CHLRE_11g479750v5 (signal-recognition-particle GTPase), Chlamydomonas reinhardtii

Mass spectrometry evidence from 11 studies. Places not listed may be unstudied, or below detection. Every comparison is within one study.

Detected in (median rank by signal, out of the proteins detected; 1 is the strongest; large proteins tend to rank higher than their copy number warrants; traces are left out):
cultured cells: no. 1400 of 2700 (9 studies, middle half 1100 to 1700)

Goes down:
Chlamydomonas reinhardtii CC-4349 cells grown photoautotrophically; very low CO2 (24 h) vs high CO2, in wild type: 4.1x (n=6)
Chlamydomonas reinhardtii CC-4349 cells grown photoautotrophically; very low CO2 (24 h) vs high CO2, in CP12 deletion mutant: 2.1x (n=6)

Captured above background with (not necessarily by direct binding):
anti-HA pull-downs from Chlamydomonas reinhardtii cells; HA-tagged uS3 pull-down (chloramphenicol) vs wild-type untagged control pull-down: 17x (n=3)
anti-HA pull-downs of plastid ribosomes (uL5c-HA) from Chlamydomonas reinhardtii CC-1690 cells vs anti-HA pull-downs from Chlamydomonas reinhardtii CC-1690 cells without HA-tagged protein; uL5c-HA pull-down vs untagged control, both at 25 °C: 91x (n=3)
anti-HA pull-downs of plastid ribosomes (uL5c-HA) from Chlamydomonas reinhardtii CC-1690 cells vs anti-HA pull-downs from Chlamydomonas reinhardtii CC-1690 cells without HA-tagged protein; uL5c-HA pull-down vs untagged control, both after 15 min at 40 °C: 13x (n=3)
anti-HA pull-downs of plastid ribosomes (uL5c-HA) from Chlamydomonas reinhardtii CC-1690 cells vs anti-HA pull-downs from Chlamydomonas reinhardtii CC-1690 cells without HA-tagged protein; uL5c-HA pull-down vs untagged control, both after 180 min at 40 °C: 77x (n=3)